Oryza sativa Os05g0388500 (Ribosomal protein)

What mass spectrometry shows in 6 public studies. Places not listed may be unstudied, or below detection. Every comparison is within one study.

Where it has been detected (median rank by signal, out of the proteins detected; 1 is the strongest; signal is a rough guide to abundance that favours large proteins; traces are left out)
- seedling — no. 240 of 4200 (1 study)
- shoot — no. 570 of 4300 (1 study)
- leaf — no. 730 of 6800 (4 studies, 160 to 2600)
- shoot (Oryza sativa with Rhizoctonia solani) — no. 590 of 4300 (1 study)

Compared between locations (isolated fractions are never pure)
- seed vs leaf [Oryza sativa]: 3.5× lower (n=3)